== gem1 deletion versus wild type in Saccharomyces cerevisiae grown in YPAD with DMSO: metabolite changes ==

Budding yeast lacking GEM1 and wild-type cells were grown in YPAD with DMSO solvent. Gem1 is a mitochondrial outer-membrane Miro-family GTPase associated with ER–mitochondria contact sites, and it is needed to form mitochondrial-derived compartments. Whole-cell metabolites were measured by GC-MS.

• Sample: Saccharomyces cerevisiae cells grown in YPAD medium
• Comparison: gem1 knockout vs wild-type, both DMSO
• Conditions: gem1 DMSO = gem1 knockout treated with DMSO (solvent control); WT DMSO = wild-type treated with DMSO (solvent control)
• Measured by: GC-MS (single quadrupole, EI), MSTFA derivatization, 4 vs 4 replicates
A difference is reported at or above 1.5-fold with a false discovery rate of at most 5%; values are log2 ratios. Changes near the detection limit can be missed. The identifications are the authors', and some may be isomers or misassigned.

Of 111 compounds tested, 6 were higher and 6 lower in “gem1 DMSO” than in “WT DMSO”.

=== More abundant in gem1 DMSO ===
Compound,Log2 ratio,Replicates agreeing
Glutathione,+1.5,4/4
N-Acetyllysine,+0.9,4/4
Sedoheptulose 7-phosphate,+0.8,4/4
2-Glycerophosphoric acid,+0.6,4/4
Glycerol 3-phosphate,+0.6,4/4
myo-Inositol,+0.6,4/4

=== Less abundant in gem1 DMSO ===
Compound,Log2 ratio,Replicates agreeing
Succinic acid,-1.9,4/4
Adipic acid,-0.9,4/4
Threonine,-0.8,4/4
Ribose 5-phosphate,-0.8,4/4
Valine,-0.6,4/4
Isoleucine,-0.6,4/4

Few metabolites differ. Glutathione is higher in the mutant, and succinate is lower.